# TG 17:0_18:0_18:1

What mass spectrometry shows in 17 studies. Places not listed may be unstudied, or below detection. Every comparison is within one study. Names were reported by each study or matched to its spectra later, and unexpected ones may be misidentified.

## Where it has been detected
* blood plasma (Homo sapiens) — 2 studies
* blood serum (Mus musculus) — 2 studies
* right ventricle (Ovis aries) — 2 studies
* Angus cells (Canis lupus familiaris) — 1 study
* C2 cells (Canis lupus familiaris) — 1 study
* CMT12 cells (Canis lupus familiaris) — 1 study
* CMT27 cells (Canis lupus familiaris) — 1 study
* D17 cells (Canis lupus familiaris) — 1 study
* Den-HSA cells (Canis lupus familiaris) — 1 study
* Moresco cells (Canis lupus familiaris) — 1 study
* OSA8 cells (Canis lupus familiaris) — 1 study
* Tyler1 cells (Canis lupus familiaris) — 1 study
* skeletal muscle (Danio rerio) — 1 study
* whole body (Haemonchus contortus) — 1 study
* dried blood spots (Homo sapiens) — 1 study
* blood serum (Homo sapiens) — 1 study
* bone (Homo sapiens) — 1 study
* MIA PaCa-2 cells (Homo sapiens) — 1 study
* PANC-1 cells (Homo sapiens) — 1 study
* blood (Homo sapiens) — 1 study
* white adipose tissue (Homo sapiens) — 1 study
* kidney (Mus musculus) — 1 study
* small intestine (Mus musculus) — 1 study
* white adipose tissue (Mus musculus) — 1 study
* blood plasma (Mus musculus) — 1 study
* pancreatic tumor cancer cells (Mus musculus) — 1 study

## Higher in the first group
* diabetes vs non-diabetic controls — serum from older men — 1.7x (n=5)
* diabetes vs non-diabetic controls — dried blood spots from older men — 3.4x (n=5)